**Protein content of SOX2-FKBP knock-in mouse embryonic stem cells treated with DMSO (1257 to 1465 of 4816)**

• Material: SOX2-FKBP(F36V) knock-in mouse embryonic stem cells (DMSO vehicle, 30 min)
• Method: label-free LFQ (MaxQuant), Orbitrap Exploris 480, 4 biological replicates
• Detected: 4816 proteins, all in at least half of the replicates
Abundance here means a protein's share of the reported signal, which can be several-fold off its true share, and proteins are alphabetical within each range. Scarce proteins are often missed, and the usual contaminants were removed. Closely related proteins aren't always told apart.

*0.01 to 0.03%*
Short-chain specific acyl-CoA dehydrogenase, mitochondrial (Acads) [Q07417]; Cytosolic acyl coenzyme A thioester hydrolase (Acot7) [Q91V12]; Acyl-coenzyme A thioesterase 9, mitochondrial (Acot9) [Q9R0X4]; A-kinase anchor protein 1, mitochondrial (Akap1) [O08715]; Aldose reductase-related protein 2 (Akr1b8) [P45377]; UDP-N-acetylglucosamine transferase subunit ALG13 (Alg13) [Q9D8C3]; Acidic leucine-rich nuclear phosphoprotein 32 family member E (Anp32e) [P97822]; Annexin A11 (Anxa11) [P97384]; AP-2 complex subunit alpha-2 (Ap2a2) [P17427]; AP-2 complex subunit sigma (Ap2s1) [P62743]; DNA dC->dU-editing enzyme APOBEC-3 (Apobec3) [Q99J72]; RNA helicase aquarius (Aqr) [Q8CFQ3]; Rho GTPase-activating protein 1 (Arhgap1) [Q5FWK3]; AT-rich interactive domain-containing protein 1A (Arid1a) [A2BH40]; Tether containing UBX domain for GLUT4 (Aspscr1) [Q8VBT9]; ATPase family AAA domain-containing protein 3A (Atad3a) [Q925I1]; Ubiquitin-like modifier-activating enzyme ATG7 (Atg7) [Q9D906]; Large proline-rich protein BAG6 (Bag6) [Q9Z1R2]; Bromodomain adjacent to zinc finger domain protein 2A (Baz2a) [Q91YE5]; Branched-chain-amino-acid aminotransferase, mitochondrial (Bcat2) [O35855]; BH3-interacting domain death agonist (Bid) [P70444]; Dual E2 ubiquitin-conjugating enzyme/E3 ubiquitin-protein ligase BIRC6 (Birc6) [O88738]; Complement component 1 Q subcomponent-binding protein, mitochondrial (C1qbp) [O35658]; F-actin-capping protein subunit alpha-1 (Capza1) [P47753]; Cyclin-dependent kinase 2 (Cdk2) [P97377]; CCAAT/enhancer-binding protein zeta (Cebpz) [P53569]; Centrosomal protein of 55 kDa (Cep55) [Q8BT07]; Charged multivesicular body protein 5 (Chmp5) [Q9D7S9].
Cyclin-dependent kinases regulatory subunit 1 (Cks1b) [P61025]; ATP-dependent Clp protease proteolytic subunit, mitochondrial (Clpp) [O88696]; Clathrin light chain B (Cltb) [Q6IRU5]; COP9 signalosome complex subunit 7a (Cops7a) [Q9CZ04]; Cytochrome c oxidase subunit 6A1, mitochondrial (Cox6a1) [P43024]; Cyclic AMP-responsive element-binding protein 1 (Creb1) [Q01147]; Histone lysine acetyltransferase CREBBP (Crebbp) [P45481]; Quinone oxidoreductase (Cryz) [P47199]; Cleavage stimulation factor subunit 1 (Cstf1) [Q99LC2]; Cystathionine gamma-lyase (Cth) [Q8VCN5]; Catenin delta-1 (Ctnnd1) [P30999]; Lysosomal protective protein (Ctsa) [P16675]; Cathepsin D (Ctsd) [P18242]; Cullin-1 (Cul1) [Q9WTX6]; Cullin-2 (Cul2) [Q9D4H8]; Spliceosome-associated protein CWC15 homolog (Cwc15) [Q9JHS9]; DDB1- and CUL4-associated factor 13 (Dcaf13) [Q6PAC3]; Dynactin subunit 1 (Dctn1) [O08788]; Putative hydrolase DDAH2 (Ddah2) [Q99LD8]; Probable ATP-dependent RNA helicase DDX56 (Ddx56) [Q9D0R4]; Sphingolipid delta(4)-desaturase DES1 (Degs1) [O09005]; Protein diaphanous homolog 1 (Diaph1) [O08808]; Exosome complex exonuclease RRP44 (Dis3) [Q9CSH3]; DnaJ homolog subfamily C member 11 (Dnajc11) [Q5U458]; DnaJ homolog subfamily C member 2 (Dnajc2) [P54103]; Developmentally-regulated GTP-binding protein 2 (Drg2) [Q9QXB9]; Cytoplasmic dynein 1 intermediate chain 2 (Dync1i2) [O88487]; Enoyl-CoA delta isomerase 1, mitochondrial (Eci1) [P42125].
Enhancer of mRNA-decapping protein 4 (Edc4) [Q3UJB9]; Translation initiation factor eIF2B subunit epsilon (Eif2b5) [Q8CHW4]; Elongator complex protein 1 (Elp1) [Q7TT37]; Ribosomal RNA small subunit methyltransferase NEP1 (Emg1) [O35130]; Erlin-2 (Erlin2) [Q8BFZ9]; S-formylglutathione hydrolase (Esd) [Q9R0P3]; Steroid hormone receptor ERR2 (Esrrb) [Q61539]; Exosome complex component 10 (Exosc10) [P56960]; Soluble lamin-associated protein of 75 kDa (Fam169a) [Q5XG69]; Fermitin family homolog 2 (Fermt2) [Q8CIB5]; Glutamate--cysteine ligase regulatory subunit (Gclm) [O09172]; Elongation factor G, mitochondrial (Gfm1) [Q8K0D5]; PDZ domain-containing protein GIPC1 (Gipc1) [Q9Z0G0]; Glia maturation factor beta (Gmfb) [Q9CQI3]; Growth factor receptor-bound protein 2 (Grb2) [Q60631]; Glutamate-rich WD repeat-containing protein 1 (Grwd1) [Q810D6]; General transcription factor II-I (Gtf2i) [Q9ESZ8]; Very-long-chain (3R)-3-hydroxyacyl-CoA dehydratase 2 (Hacd2) [Q9D3B1]; Trifunctional enzyme subunit alpha, mitochondrial (Hadha) [Q8BMS1]; Vigilin (Hdlbp) [Q8VDJ3]; Protein HEXIM1 (Hexim1) [Q8R409]; Heterogeneous nuclear ribonucleoprotein L-like (Hnrnpll) [Q921F4]; 3-hydroxyacyl-CoA dehydrogenase type-2 (Hsd17b10) [O08756]; Peroxisomal multifunctional enzyme type 2 (Hsd17b4) [P51660]; E3 ubiquitin-protein ligase HUWE1 (Huwe1) [Q7TMY8]; Insulin-degrading enzyme (Ide) [Q9JHR7]; Inositol monophosphatase 1 (Impa1) [O55023]; Importin-9 (Ipo9) [Q91YE6].
Inosine triphosphate pyrophosphatase (Itpa) [Q9D892]; Intersectin-1 (Itsn1) [Q9Z0R4]; Histone acetyltransferase KAT7 (Kat7) [Q5SVQ0]; Katanin p80 WD40 repeat-containing subunit B1 (Katnb1) [Q8BG40]; Lysine-specific histone demethylase 1A (Kdm1a) [Q6ZQ88]; Importin subunit alpha-5 (Kpna1) [Q60960]; GTPase KRas (Kras) [P32883]; La-related protein 1 (Larp1) [Q6ZQ58]; La-related protein 7 (Larp7) [Q05CL8]; Lon protease homolog, mitochondrial (Lonp1) [Q8CGK3]; Leucine-rich repeat-containing protein 47 (Lrrc47) [Q505F5]; U6 snRNA-associated Sm-like protein LSm6 (Lsm6) [P62313]; Microtubule-associated protein 1B (Map1b) [P14873]; Microtubule-associated protein 1S (Map1s) [Q8C052]; Protein max (Max) [P28574]; Mediator of RNA polymerase II transcription subunit 14 (Med14) [A2ABV5]; Protein MEMO1 (Memo1) [Q91VH6]; Protein MIX23 (Mix23) [Q8R3Q6]; ATP synthase F(0) complex subunit 8 (Mtatp8) [P03930]; Mitochondrial carrier homolog 1 (Mtch1) [Q791T5]; Protein LYRIC (Mtdh) [Q80WJ7]; Myoferlin (Myof) [Q69ZN7]; N-alpha-acetyltransferase 25, NatB auxiliary subunit (Naa25) [Q8BWZ3]; NEDD8-activating enzyme E1 regulatory subunit (Nae1) [Q8VBW6]; Alpha-soluble NSF attachment protein (Napa) [Q9DB05]; NADH dehydrogenase [ubiquinone] 1 alpha subcomplex subunit 13 (Ndufa13) [Q9ERS2]; NADH dehydrogenase [ubiquinone] 1 alpha subcomplex subunit 2 (Ndufa2) [Q9CQ75]; NADH dehydrogenase [ubiquinone] 1 alpha subcomplex subunit 8 (Ndufa8) [Q9DCJ5].
NADH dehydrogenase [ubiquinone] iron-sulfur protein 2, mitochondrial (Ndufs2) [Q91WD5]; NADH dehydrogenase [ubiquinone] iron-sulfur protein 7, mitochondrial (Ndufs7) [Q9DC70]; Neuroguidin (Ngdn) [Q9DB96]; Nipped-B-like protein (Nipbl) [Q6KCD5]; Notchless protein homolog 1 (Nle1) [Q8VEJ4]; Glycylpeptide N-tetradecanoyltransferase 2 (Nmt2) [O70311]; Ribosome biogenesis protein NSA2 homolog (Nsa2) [Q9CR47]; Tudor-interacting repair regulator protein (Nudt16l1) [Q8VHN8]; Nuclear pore complex protein Nup133 (Nup133) [Q8R0G9]; Nuclear pore complex protein Nup50 (Nup50) [Q9JIH2]; ADP-ribose glycohydrolase OARD1 (Oard1) [Q8R5F3]; p21-activated protein kinase-interacting protein 1 (Pak1ip1) [Q9DCE5]; Programmed cell death 6-interacting protein (Pdcd6ip) [Q9WU78]; PHD finger protein 11 (Phf11) [A6H5X4]; Phosphatidylinositol transfer protein beta isoform (Pitpnb) [P53811]; Presequence protease, mitochondrial (Pitrm1) [Q8K411]; Pleckstrin homology domain-containing family F member 2 (Plekhf2) [Q91WB4]; Pyridoxal phosphate homeostasis protein (Plpbp) [Q9Z2Y8]; Protein PML (Pml) [Q60953]; RNA-binding protein PNO1 (Pno1) [Q9CPS7]; POU domain, class 5, transcription factor 1 (Pou5f1) [P20263]; Suppressor of SWI4 1 homolog (Ppan) [Q91YU8]; Protein phosphatase 1B (Ppm1b) [P36993]; Serine/threonine-protein phosphatase 2A 55 kDa regulatory subunit B alpha isoform (Ppp2r2a) [Q6P1F6]; Serine/threonine-protein phosphatase 6 catalytic subunit (Ppp6c) [Q9CQR6]; Thioredoxin-dependent peroxide reductase, mitochondrial (Prdx3) [P20108]; Protein arginine N-methyltransferase 7 (Prmt7) [Q922X9]; U4/U6 small nuclear ribonucleoprotein Prp31 (Prpf31) [Q8CCF0].
Pre-mRNA-processing factor 6 (Prpf6) [Q91YR7]; 26S proteasome non-ATPase regulatory subunit 5 (Psmd5) [Q8BJY1]; Inactive tyrosine-protein kinase 7 (Ptk7) [Q8BKG3]; Serine/threonine-protein phosphatase 2A activator (Ptpa) [P58389]; Pumilio homolog 1 (Pum1) [Q80U78]; Periodic tryptophan protein 1 homolog (Pwp1) [Q99LL5]; Periodic tryptophan protein 2 homolog (Pwp2) [Q8BU03]; Ras-related protein Rab-1B (Rab1b) [Q9D1G1]; Ras-related protein Rab-2A (Rab2a) [P53994]; Double-strand-break repair protein rad21 homolog (Rad21) [Q61550]; Ras-related protein Ral-B (Ralb) [Q9JIW9]; Ran-binding protein 3 (Ranbp3) [Q9CT10]; RNA binding protein fox-1 homolog 2 (Rbfox2/Rbfox1/Rbfox3) [Q8BP71]; RNA-binding protein 10 (Rbm10) [Q99KG3]; RNA-binding protein with multiple splicing (Rbpms) [Q9WVB0]; Replication factor C subunit 2 (Rfc2) [Q9WUK4]; Replication factor C subunit 3 (Rfc3) [Q8R323]; Replication factor C subunit 4 (Rfc4) [Q99J62]; Ribonuclease H2 subunit B (Rnaseh2b) [Q80ZV0]; E3 ubiquitin-protein ligase RING2 (Rnf2) [Q9CQJ4]; Ribosome production factor 2 homolog (Rpf2) [Q9JJ80]; Ribonuclease P protein subunit p30 (Rpp30) [O88796]; Ribonucleoside-diphosphate reductase subunit M2 (Rrm2) [P11157]; Ribosomal RNA processing protein 1 homolog B (Rrp1b) [Q91YK2]; Spliceosome associated factor 3, U4/U6 recycling protein (Sart3) [Q9JLI8]; Secretory carrier-associated membrane protein 3 (Scamp3) [O35609]; Succinate dehydrogenase cytochrome b560 subunit, mitochondrial (Sdhc) [Q9CZB0]; Selenoprotein H (Selenoh) [Q3UQA7].
Small glutamine-rich tetratricopeptide repeat-containing protein alpha (Sgta) [Q8BJU0]; Endophilin-A2 (Sh3gl1) [Q62419]; Endophilin-A1 (Sh3gl2) [Q62420]; Nucleotide exchange factor SIL1 (Sil1) [Q9EPK6]; Superkiller complex protein 8 (Skic8) [Q9ERF3]; Electrogenic aspartate/glutamate antiporter SLC25A13, mitochondrial (Slc25a13) [Q9QXX4]; SWI/SNF-related matrix-associated actin-dependent regulator of chromatin subfamily B member 1 (Smarcb1) [Q9Z0H3]; SWI/SNF-related matrix-associated actin-dependent regulator of chromatin subfamily D member 1 (Smarcd1) [Q61466]; Smoothelin-like protein 2 (Smtnl2) [Q8CI12]; Sortilin-related receptor (Sorl1) [O88307]; Signal peptidase complex subunit 2 (Spcs2) [Q9CYN2]; Sepiapterin reductase (Spr) [Q64105]; Signal recognition particle receptor subunit alpha (Srpra) [Q9DBG7]; Succinate--CoA ligase [ADP-forming] subunit beta, mitochondrial (Sucla2) [Q9Z2I9]; Nesprin-2 (Syne2) [Q6ZWQ0]; Nucleolysin TIAR (Tial1) [P70318]; Transmembrane 9 superfamily member 2 (Tm9sf2) [P58021]; Transmembrane protein 11, mitochondrial (Tmem11) [Q8BK08]; Transmembrane protein 41B (Tmem41b) [Q8K1A5]; Thioredoxin-related transmembrane protein 2 (Tmx2) [Q9D710]; Mitochondrial import receptor subunit TOM22 homolog (Tomm22) [Q9CPQ3]; Transformer-2 protein homolog alpha (Tra2a) [Q6PFR5]; CCA tRNA nucleotidyltransferase 1, mitochondrial (Trnt1) [Q8K1J6]; Pre-rRNA-processing protein TSR1 homolog (Tsr1) [Q5SWD9]; Tetratricopeptide repeat protein 1 (Ttc1) [Q91Z38]; Ubiquitin-conjugating enzyme E2 K (Ube2k) [P61087]; Ubiquitin-conjugating enzyme E2 Z (Ube2z) [Q3UE37]; Ubiquitin-like protein 5 (Ubl5) [Q9EPV8].
Ubiquilin-4 (Ubqln4) [Q99NB8]; UBX domain-containing protein 7 (Ubxn7) [Q6P5G6]; Ubiquitin carboxyl-terminal hydrolase 48 (Usp48) [Q3V0C5]; Vacuolar protein sorting-associated protein 4B (Vps4b) [P46467]; Vacuolar protein sorting-associated protein VTA1 homolog (Vta1) [Q9CR26]; Wings apart-like protein homolog (Wapl) [Q65Z40]; Tryptophan--tRNA ligase, cytoplasmic (Wars1) [P32921]; WD repeat-containing protein 3 (Wdr3) [Q8BHB4]; WD repeat-containing protein 75 (Wdr75) [Q3U821]; YTH domain-containing protein 1 (Ythdc1) [E9Q5K9]; Zinc finger CCCH domain-containing protein 18 (Zc3h18) [Q0P678]; Zinc finger RNA-binding protein (Zfr) [O88532]; Zinc finger protein 48 (Znf48) [Q3US17].